fabp6 (Gastrotropin) in Danio rerio [Q6IMW5]

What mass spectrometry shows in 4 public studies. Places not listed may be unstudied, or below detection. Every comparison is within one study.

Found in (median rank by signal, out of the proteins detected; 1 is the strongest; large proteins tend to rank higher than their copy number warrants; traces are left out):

testis; no. 76 of 1100 (1 study)
larval trunk; no. 250 of 5700 (1 study)
liver; no. 110 of 700 (1 study)
gut; no. 140 of 480 (1 study)
gastrointestinal tract; no. 480 of 1700 (1 study)